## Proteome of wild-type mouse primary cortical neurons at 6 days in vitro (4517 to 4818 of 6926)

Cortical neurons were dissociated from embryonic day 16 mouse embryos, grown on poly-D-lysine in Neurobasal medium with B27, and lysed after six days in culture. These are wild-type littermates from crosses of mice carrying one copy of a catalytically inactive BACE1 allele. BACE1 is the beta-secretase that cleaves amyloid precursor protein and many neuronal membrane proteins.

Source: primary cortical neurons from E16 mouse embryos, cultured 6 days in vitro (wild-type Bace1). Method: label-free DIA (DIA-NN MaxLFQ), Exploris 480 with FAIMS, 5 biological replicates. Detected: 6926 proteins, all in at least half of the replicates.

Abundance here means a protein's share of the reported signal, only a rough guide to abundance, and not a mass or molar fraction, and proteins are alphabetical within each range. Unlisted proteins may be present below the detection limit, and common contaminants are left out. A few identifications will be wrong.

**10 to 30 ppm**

| Gene | Accession | Name |
| --- | --- | --- |
| Abcb10 | Q9JI39 | ATP-binding cassette sub-family B member 10, mitochondrial |
| Abtb3 | Q6GQW0 | Ankyrin repeat- and BTB/POZ domain-containing protein 3 |
| Acap3 | Q6NXL5 | Arf-GAP with coiled-coil, ANK repeat and PH domain-containing protein |
| Acot11 | Q8VHQ9 | Acyl-coenzyme A thioesterase 11 |
| Acot8 | P58137 | Acyl-coenzyme A thioesterase 8 |
| Actr8 | Q8R2S9 | Actin-related protein 8 |
| Acyp2 | P56375 | Acylphosphatase-2 |
| Adcy3 | Q8VHH7 | Adenylate cyclase type 3 |
| Adgrb1 | Q3UHD1 | Adhesion G protein-coupled receptor B1 |
| Adgrb3 | Q80ZF8 | Adhesion G protein-coupled receptor B3 |
| Akt2 | Q60823 | RAC-beta serine/threonine-protein kinase |
| Alg11 | Q3TZM9 | GDP-Man:Man(3)GlcNAc(2)-PP-Dol alpha-1,2-mannosyltransferase |
| Ankh | Q9JHZ2 | Mineralization regulator ANKH |
| Ano8 | Q6PB70 | Anoctamin-8 |
| Arhgef9 | Q3UTH8 | Rho guanine nucleotide exchange factor 9 |
| Ascc3 | E9PZJ8 | Activating signal cointegrator 1 complex subunit 3 |
| Atf7ip | Q7TT18 | Activating transcription factor 7-interacting protein 1 |
| Atg101 | Q9D8Z6 | Autophagy-related protein 101 |
| Atpaf2 | Q91YY4 | ATP synthase mitochondrial F1 complex assembly factor 2 |
| Atrnl1 | Q6A051 | Attractin-like protein 1 |
| Bak1 | O08734 | Bcl-2 homologous antagonist/killer |
| Bccip | Q9CWI3 | BRCA2 and CDKN1A-interacting protein |
| Bckdk | O55028 | Branched-chain alpha-ketoacid dehydrogenase kinase |
| Bcl7c | O08664 | B-cell CLL/lymphoma 7 protein family member C |
| Bmp1 | P98063 | Bone morphogenetic protein 1 |
| Bmpr2 | O35607 | Bone morphogenetic protein receptor type-2 |
| Btbd8 | D3YUB6 | BTB/POZ domain-containing protein 8 |
| C2cd4c | Q5HZI2 | C2 calcium-dependent domain-containing protein 4C |
| C2cd5 | Q7TPS5 | C2 domain-containing protein 5 |
| Ca3 | P16015 | Carbonic anhydrase 3 |
| Cacna1e | Q61290 | Voltage-dependent R-type calcium channel subunit alpha-1E |
| Carnmt1 | Q80UY1 | Carnosine N-methyltransferase |
| Cbll1 | Q9JIY2 | E3 ubiquitin-protein ligase Hakai |
| Cbs | Q91WT9 | Cystathionine beta-synthase |
| Ccdc127 | Q3TC33 | Coiled-coil domain-containing protein 127 |
| Ccdc25 | Q78PG9 | Coiled-coil domain-containing protein 25 |
| Ccdc43 | Q9CR29 | Coiled-coil domain-containing protein 43 |
| Cd276 | Q8VE98 | CD276 antigen |
| Cdc42ep1 | Q91W92 | Cdc42 effector protein 1 |
| Cdk5rap3 | Q99LM2 | CDK5 regulatory subunit-associated protein 3 |
| Cdkal1 | Q91WE6 | Threonylcarbamoyladenosine tRNA methylthiotransferase |
| Cert1 | Q9EQG9 | Ceramide transfer protein |
| Chd9 | Q8BYH8 | Chromodomain-helicase-DNA-binding protein 9 |
| Chkb | O55229 | Choline/ethanolamine kinase |
| Chlsn | Q9CXL3 | Cholesin |
| Ciao2b | Q9D187 | Cytosolic iron-sulfur assembly component 2B |
| Clcn7 | O70496 | H(+)/Cl(-) exchange transporter 7 |
| Clip4 | Q8CI96 | CAP-Gly domain-containing linker protein 4 |
| Coa6 | Q8BGD8 | Cytochrome c oxidase assembly factor 6 homolog |
| Cog6 | Q8R3I3 | Conserved oligomeric Golgi complex subunit 6 |
| Commd8 | Q9CZG3 | COMM domain-containing protein 8 |
| Ctdp1 | Q7TSG2 | RNA polymerase II subunit A C-terminal domain phosphatase |
| Ctnnbip1 | Q9JJN6 | Beta-catenin-interacting protein 1 |
| Cyb5r4 | Q3TDX8 | Cytochrome b5 reductase 4 |
| Dcaf8 | Q8N7N5 | DDB1- and CUL4-associated factor 8 |
| Dcp1a | Q91YD3 | mRNA-decapping enzyme 1A |
| Ddx41 | Q91VN6 | Probable ATP-dependent RNA helicase DDX41 |
| Ddx50 | Q99MJ9 | ATP-dependent RNA helicase DDX50 |
| Dgkd | E9PUQ8 | Diacylglycerol kinase delta |
| Dhx35 | A2ACQ1 | RNA helicase |
| Dlg4 | Q62108 | Disks large homolog 4 |
| Dmac2l | Q9CRA7 | ATP synthase subunit s, mitochondrial |
| Dnaaf5 | B9EJR8 | Dynein axonemal assembly factor 5 |
| Dok4 | Q99KE3 | Docking protein 4 |
| Dpp10 | Q6NXK7 | Inactive dipeptidyl peptidase 10 |
| Dtd2 | Q8BHA3 | D-aminoacyl-tRNA deacylase 2 |
| Dvl3 | Q61062 | Segment polarity protein dishevelled homolog DVL-3 |
| Dync2i2 | Q5U4F6 | Cytoplasmic dynein 2 intermediate chain 2 |
| Eed | Q921E6 | Polycomb protein EED |
| Elovl4 | Q9EQC4 | Very long chain fatty acid elongase 4 |
| Emg1 | O35130 | Ribosomal RNA small subunit methyltransferase NEP1 |
| Esyt2 | Q3TZZ7 | Extended synaptotagmin-2 |
| Exoc6 | Q8R313 | Exocyst complex component 6 |
| Exosc5 | Q9CRA8 | Exosome complex component RRP46 |
| Fbxl17 | Q9QZN1 | F-box/LRR-repeat protein 17 |
| Fbxo45 | Q8K3B1 | F-box/SPRY domain-containing protein 1 |
| Fig4 | Q91WF7 | Polyphosphoinositide phosphatase |
| Foxj3 | Q8BUR3 | Forkhead box protein J3 |
| Fstl1 | Q62356 | Follistatin-related protein 1 |
| Fyttd1 | Q91Z49 | UAP56-interacting factor |
| Gab2 | Q9Z1S8 | GRB2-associated-binding protein 2 |
| Galk2 | Q68FH4 | N-acetylgalactosamine kinase |
| Galnt16 | Q9JJ61 | Polypeptide N-acetylgalactosaminyltransferase 16 |
| Gatb | Q99JT1 | Glutamyl-tRNA(Gln) amidotransferase subunit B, mitochondrial |
| Gfer | P56213 | FAD-linked sulfhydryl oxidase ALR |
| Gfod1 | Q3UHD2 | Glucose-fructose oxidoreductase domain-containing protein 1 |
| Gga2 | Q6P5E6 | ADP-ribosylation factor-binding protein GGA2 |
| Glcci1 | Q8K3I9 | Glucocorticoid-induced transcript 1 protein |
| Glt8d1 | Q6NSU3 | Glycosyltransferase 8 domain-containing protein 1 |
| Gltp | Q9JL62 | Glycolipid transfer protein |
| Golt1b | Q9CR60 | Vesicle transport protein GOT1B |
| Grik3 | B1AS29 | Glutamate receptor ionotropic, kainate 3 |
| Grm2 | Q14BI2 | Metabotropic glutamate receptor 2 |
| Gstm7 | Q80W21 | Glutathione S-transferase Mu 7 |
| Gtf3c3 | Q3TMP1 | General transcription factor IIIC, polypeptide 3 |
| Hepacam | Q640R3 | Hepatic and glial cell adhesion molecule |
| Herc4 | Q6PAV2 | Probable E3 ubiquitin-protein ligase HERC4 |
| Hmg20a | Q9DC33 | High mobility group protein 20A |
| Hsd17b11 | Q9EQ06 | Estradiol 17-beta-dehydrogenase 11 |
| Hycc1 | Q6P9N1 | Hyccin |
| Ica1l | Q3TY65 | Islet cell autoantigen 1-like protein |
| Igf2bp2 | Q5SF07 | Insulin-like growth factor 2 mRNA-binding protein 2 |
| Igf2bp3 | Q9CPN8 | Insulin-like growth factor 2 mRNA-binding protein 3 |
| Irf2bp2 | E9Q1P8 | Interferon regulatory factor 2-binding protein 2 |
| Isca1 | Q9D924 | Iron-sulfur cluster assembly 1 homolog, mitochondrial |
| Kcmf1 | Q80UY2 | E3 ubiquitin-protein ligase KCMF1 |
| Kcnk10 | Q8BUW1 | Potassium channel subfamily K member 10 |
| Kdm2a | P59997 | Lysine-specific demethylase 2A |
| Klhl20 | Q8VCK5 | Kelch-like protein 20 |
| Klhl25 | Q8R2P1 | Kelch-like protein 25 |
| Kyat1 | Q8BTY1 | Kynurenine--oxoglutarate transaminase 1 |
| Lamc1 | P02468 | Laminin subunit gamma-1 |
| Ldb2 | O55203 | LIM domain-binding protein 2 |
| Ldlr | P35951 | Low-density lipoprotein receptor |
| Lhfpl4 | Q5U4E0 | LHFPL tetraspan subfamily member 4 protein |
| Lmf1 | Q3U3R4 | Lipase maturation factor 1 |
| Lpin2 | Q99PI5 | Phosphatidate phosphatase LPIN2 |
| Lyrm9 | Q3UN90 | LYR motif-containing protein 9 |
| Lysmd1 | Q9D0E3 | LysM and putative peptidoglycan-binding domain-containing protein 1 |
| Mad1l1 | Q9WTX8 | Mitotic spindle assembly checkpoint protein MAD1 |
| Man2c1 | Q91W89 | Alpha-mannosidase 2C1 |
| Map3k7 | Q62073 | Mitogen-activated protein kinase kinase kinase 7 |
| Mast4 | Q811L6 | Microtubule-associated serine/threonine-protein kinase 4 |
| Mbtps2 | Q8CHX6 | Membrane-bound transcription factor site-2 protease |
| Mcf2l | Q64096 | Guanine nucleotide exchange factor DBS |
| Mcfd2 | Q8K5B2 | Multiple coagulation factor deficiency protein 2 homolog |
| Meak7 | Q8K0P3 | MTOR-associated protein MEAK7 |
| Med10 | Q9CXU0 | Mediator of RNA polymerase II transcription subunit 10 |
| Med12 | A2AGH6 | Mediator of RNA polymerase II transcription subunit 12 |
| Med20 | Q9R0X0 | Mediator of RNA polymerase II transcription subunit 20 |
| Med21 | Q9CQ39 | Mediator of RNA polymerase II transcription subunit 21 |
| Med28 | Q920D3 | Mediator of RNA polymerase II transcription subunit 28 |
| Med29 | Q9DB91 | Mediator of RNA polymerase II transcription subunit 29 |
| Med8 | Q9D7W5 | Mediator of RNA polymerase II transcription subunit 8 |
| Mef2d | Q63943 | Myocyte-specific enhancer factor 2D |
| Mepce | Q8K3A9 | 7SK snRNA methylphosphate capping enzyme |
| Mettl3 | Q8C3P7 | N(6)-adenosine-methyltransferase catalytic subunit METTL3 |
| Mex3d | Q3UE17 | RNA-binding protein MEX3D |
| Mfsd10 | Q9D2V8 | Major facilitator superfamily domain-containing protein 10 |
| Mib1 | Q80SY4 | E3 ubiquitin-protein ligase MIB1 |
| Micu2 | Q8CD10 | Calcium uptake protein 2, mitochondrial |
| Mocs2 | Q9Z223 | Molybdopterin synthase catalytic subunit |
| Mon1b | Q8BMQ8 | Vacuolar fusion protein MON1 homolog B |
| Mpp3 | O88910 | MAGUK p55 subfamily member 3 |
| Mprip | P97434 | Myosin phosphatase Rho-interacting protein |
| Mrpl14 | Q9D1I6 | Large ribosomal subunit protein uL14m |
| Mrpl15 | Q9CPR5 | Large ribosomal subunit protein uL15m |
| Mrpl2 | Q9D773 | Large ribosomal subunit protein uL2m |
| Mrpl24 | Q9CQ06 | Large ribosomal subunit protein uL24m |
| Mrpl38 | Q8K2M0 | Large ribosomal subunit protein mL38 |
| Mrpl41 | Q9CQN7 | Large ribosomal subunit protein mL41 |
| Mrpl43 | Q99N89 | Large ribosomal subunit protein mL43 |
| Mrpl46 | Q9EQI8 | Large ribosomal subunit protein mL46 |
| Mrpl50 | Q8VDT9 | Large ribosomal subunit protein mL50 |
| Mrpl55 | Q9CZ83 | Large ribosomal subunit protein mL55 |
| Mrps15 | Q9DC71 | Small ribosomal subunit protein uS15m |
| Mrps9 | Q9D7N3 | Small ribosomal subunit protein uS9m |
| Mrrf | Q9D6S7 | Ribosome-recycling factor, mitochondrial |
| mt-Nd2 | P03893 | NADH-ubiquinone oxidoreductase chain 2 |
| Mtmr1 | Q9Z2C4 | Phosphatidylinositol-3-phosphate phosphatase MTMR1 |
| Mtpap | Q9D0D3 | Poly(A) RNA polymerase, mitochondrial |
| Mtx3 | D3YTP3 | Metaxin |
| Myh3/Myh8/Myh4/… | P13541 | Myosin-3 |
| Naa38 | Q9D2U5 | N-alpha-acetyltransferase 38, NatC auxiliary subunit |
| Ncbp2 | Q9CQ49 | Nuclear cap-binding protein subunit 2 |
| Nck1 | Q99M51 | SH2/SH3 adapter protein Nck1 |
| Nexn | Q7TPW1 | Nexilin |
| Nop9 | Q8BMC4 | Nucleolar protein 9 |
| Npm3 | Q9CPP0 | Nucleoplasmin-3 |
| Nsun6 | Q7TS68 | tRNA (cytosine(72)-C(5))-methyltransferase NSUN6 |
| Ntng2 | Q8R4F1 | Netrin-G2 |
| Nup107 | Q8BH74 | Nuclear pore complex protein Nup107 |
| Oard1 | Q8R5F3 | ADP-ribose glycohydrolase OARD1 |
| Ocrl | Q6NVF0 | Inositol polyphosphate 5-phosphatase OCRL |
| Ophn1 | Q99J31 | Oligophrenin-1 |
| Ormdl1 | Q921I0 | ORM1-like protein 1 |
| Ormdl3 | Q9CPZ6 | ORM1-like protein 3 |
| Pacc1 | Q9D771 | Proton-activated chloride channel |
| Pag1 | Q3U1F9 | Phosphoprotein associated with glycosphingolipid-enriched microdomains 1 |
| Pbk | Q9JJ78 | Lymphokine-activated killer T-cell-originated protein kinase |
| Pcdha11 | Q91Y09 | Protocadherin alpha C2 |
| Pcdhga5 | Q91XY3 | Protocadherin gamma A5 |
| Pdia5 | Q921X9 | Protein disulfide-isomerase A5 |
| Pdlim2 | Q8R1G6 | PDZ and LIM domain protein 2 |
| Pdlim4 | P70271 | PDZ and LIM domain protein 4 |
| Pex12 | Q8VC48 | Peroxisome assembly protein 12 |
| Pex26 | Q8BGI5 | Peroxisome assembly protein 26 |
| Pgap4 | Q91YV9 | GPI-N-acetylgalactosamine transferase PGAP4 |
| Pi4kb | Q8BKC8 | Phosphatidylinositol 4-kinase beta |
| Pikfyve | Q9Z1T6 | 1-phosphatidylinositol 3-phosphate 5-kinase |
| Pja2 | Q80U04 | E3 ubiquitin-protein ligase Praja-2 |
| Pltp | P55065 | Phospholipid transfer protein |
| Pofut1 | Q91ZW2 | GDP-fucose protein O-fucosyltransferase 1 |
| Polr1d | P97304 | DNA-directed RNA polymerases I and III subunit RPAC2 |
| Polr2j | O08740 | DNA-directed RNA polymerase II subunit RPB11 |
| Pomgnt1 | Q91X88 | Protein O-linked-mannose beta-1,2-N-acetylglucosaminyltransferase 1 |
| Ppox | P51175 | Protoporphyrinogen oxidase |
| Ppp1r3d | A2AJW4 | Protein phosphatase 1 regulatory subunit |
| Ppp2r1b | Q7TNP2 | Serine/threonine-protein phosphatase 2A 65 kDa regulatory subunit A beta isoform |
| Prmt2 | Q9R144 | Protein arginine N-methyltransferase 2 |
| Prpf39 | Q8K2Z2 | Pre-mRNA-processing factor 39 |
| R3hcc1 | Q8BSI6 | R3H and coiled-coil domain-containing protein 1 |
| Rabl2 | E9Q9D5 | Rab-like protein 2A |
| Ralgps1 | A2AR50 | Ras-specific guanine nucleotide-releasing factor RalGPS1 |
| Ranbp10 | Q6VN19 | Ran-binding protein 10 |
| Rap1gap2 | Q5SVL6 | Rap1 GTPase-activating protein 2 |
| Rapgef4 | Q9EQZ6 | Rap guanine nucleotide exchange factor 4 |
| Rbm15 | Q0VBL3 | RNA-binding protein 15 |
| Rchy1 | Q9CR50 | RING finger and CHY zinc finger domain-containing protein 1 |
| Rfc4 | Q99J62 | Replication factor C subunit 4 |
| Rgs6 | Q9Z2H2 | Regulator of G-protein signaling 6 |
| Rictor | Q6QI06 | Rapamycin-insensitive companion of mTOR |
| Rims4 | P60191 | Regulating synaptic membrane exocytosis protein 4 |
| Rmnd5a | Q80YQ8 | E3 ubiquitin-protein ligase RMND5A |
| Rnf121 | Q8R1Z9 | E3 ubiquitin ligase Rnf121 |
| Rnf130 | Q8VEM1 | E3 ubiquitin-protein ligase RNF130 |
| Rpl37 | Q9D823 | Large ribosomal subunit protein eL37 |
| Rps6kb1 | Q8BSK8 | Ribosomal protein S6 kinase beta-1 |
| Rrm2 | P11157 | Ribonucleoside-diphosphate reductase subunit M2 |
| Rspry1 | Q8BVR6 | RING finger and SPRY domain-containing protein 1 |
| Rtf2 | Q99K95 | Replication termination factor 2 |
| Sbf2 | E9PXF8 | Myotubularin-related protein 13 |
| Scaf8 | Q6DID3 | SR-related and CTD-associated factor 8 |
| Sdf2l1 | Q9ESP1 | Stromal cell-derived factor 2-like protein 1 |
| Sephs2 | P97364 | Selenide, water dikinase 2 |
| Sergef | Q80YD6 | Secretion-regulating guanine nucleotide exchange factor |
| Serpine2 | Q07235 | Glia-derived nexin |
| Sfr1 | Q8BP27 | Swi5-dependent recombination DNA repair protein 1 homolog |
| Sh3bp4 | Q921I6 | SH3 domain-binding protein 4 |
| Shprh | Q7TPQ3 | E3 ubiquitin-protein ligase SHPRH |
| Shroom3 | Q9QXN0 | Protein Shroom3 |
| Skic8 | Q9ERF3 | Superkiller complex protein 8 |
| Slc25a14 | Q9Z2B2 | Brain mitochondrial carrier protein 1 |
| Slc25a16 | Q8C0K5 | Solute carrier family 25 member 16 |
| Slc2a13 | Q3UHK1 | Proton myo-inositol cotransporter |
| Slc35a2 | Q9R0M8 | UDP-galactose translocator |
| Slc38a1 | Q8K2P7 | Sodium-coupled neutral amino acid symporter 1 |
| Slc4a7 | Q8BTY2 | Sodium bicarbonate cotransporter 3 |
| Slc6a9 | P28571 | Sodium- and chloride-dependent glycine transporter 1 |
| Slmap | Q3URD3 | Sarcolemmal membrane-associated protein |
| Slu7 | Q8BHJ9 | Pre-mRNA-splicing factor SLU7 |
| Smim14 | Q91VT8 | Small integral membrane protein 14 |
| Snx7 | Q9CY18 | Sorting nexin-7 |
| Sord | Q64442 | Sorbitol dehydrogenase |
| Sphk2 | Q9JIA7 | Sphingosine kinase 2 |
| Sppl2b | Q3TD49 | Signal peptide peptidase-like 2B |
| Sptb | P15508 | Spectrin beta chain, erythrocytic |
| Ssr2 | Q9CPW5 | Translocon-associated protein subunit beta |
| St8sia2 | O35696 | Alpha-2,8-sialyltransferase 8B |
| Stim1 | P70302 | Stromal interaction molecule 1 |
| Stmn4 | P63042 | Stathmin-4 |
| Strada | Q3UUJ4 | STE20-related kinase adapter protein alpha |
| Stx18 | Q8VDS8 | Syntaxin-18 |
| Sugp1 | Q8CH02 | SURP and G-patch domain-containing protein 1 |
| Supv3l1 | Q80YD1 | ATP-dependent RNA helicase SUPV3L1, mitochondrial |
| Szt2 | A2A9C3 | KICSTOR complex protein SZT2 |
| Tacc1 | Q6Y685 | Transforming acidic coiled-coil-containing protein 1 |
| Tbc1d9 | Q3UYK3 | TBC1 domain family member 9 |
| Tbk1 | Q9WUN2 | Serine/threonine-protein kinase TBK1 |
| Tenm4 | Q3UHK6 | Teneurin-4 |
| Timm17a | Q9Z0V8 | Mitochondrial import inner membrane translocase subunit Tim17-A |
| Timp2 | P25785 | Metalloproteinase inhibitor 2 |
| Tmem177 | Q8BPE4 | Transmembrane protein 177 |
| Tmf1 | B9EKI3 | TATA element modulatory factor |
| Tnr | Q8BYI9 | Tenascin-R |
| Tnrc6c | Q3UHC0 | Trinucleotide repeat-containing gene 6C protein |
| Tpbg | Q9Z0L0 | Trophoblast glycoprotein |
| Tpcn1 | Q9EQJ0 | Two pore calcium channel protein 1 |
| Trappc2 | Q9CQP2 | Trafficking protein particle complex subunit 2 |
| Tsc1 | Q9EP53 | Hamartin |
| Ttc9c | Q810A3 | Tetratricopeptide repeat protein 9C |
| Tub | P50586 | Tubby protein |
| U2af1l4 | Q8BGJ9 | Splicing factor U2AF 26 kDa subunit |
| Ube2f | Q9CY34 | NEDD8-conjugating enzyme UBE2F |
| Ube2g1 | P62254 | Ubiquitin-conjugating enzyme E2 G1 |
| Ubp1 | Q811S7 | Upstream-binding protein 1 |
| Ubxn6 | Q99PL6 | UBX domain-containing protein 6 |
| Uck1 | P52623 | Uridine-cytidine kinase 1 |
| Ugt1a9/Ugt1a6/Ugt1a7 | Q62452 | UDP-glucuronosyltransferase 1A9 |
| Uri1 | Q3TLD5 | Unconventional prefoldin RPB5 interactor |
| Use1 | Q9CQ56 | Vesicle transport protein USE1 |
| Usf2 | Q64705 | Upstream stimulatory factor 2 |
| Utrn | E9Q6R7 | Utrophin |
| Vcam1 | P29533 | Vascular cell adhesion protein 1 |
| Vps13a | Q5H8C4 | Intermembrane lipid transfer protein VPS13A |
| Vps37a | Q8CHS8 | Vacuolar protein sorting-associated protein 37A |
| Vps9d1 | Q8C190 | VPS9 domain-containing protein 1 |
| Wapl | Q65Z40 | Wings apart-like protein homolog |
| Wdr20 | Q9D5R2 | WD repeat-containing protein 20 |
| Wdr5 | P61965 | WD repeat-containing protein 5 |
| Xpo4 | Q9ESJ0 | Exportin-4 |
| Xpr1 | Q9Z0U0 | Solute carrier family 53 member 1 |
| Xrcc1 | Q60596 | DNA repair protein XRCC1 |
| Xrcc5 | P27641 | X-ray repair cross-complementing protein 5 |
| Ythdc1 | E9Q5K9 | YTH domain-containing protein 1 |
| Zc3h13 | E9Q784 | Zinc finger CCCH domain-containing protein 13 |
| Zfand5 | O88878 | AN1-type zinc finger protein 5 |
| Zmiz1 | Q6P1E1 | Zinc finger MIZ domain-containing protein 1 |
| Znf330 | Q922H9 | Zinc finger protein 330 |
| Znf622 | Q91VY9 | Cytoplasmic 60S subunit biogenesis factor ZNF622 |
| Znf830 | Q8R1N0 | Zinc finger protein 830 |
| Znrf1 | Q91V17 | E3 ubiquitin-protein ligase ZNRF1 |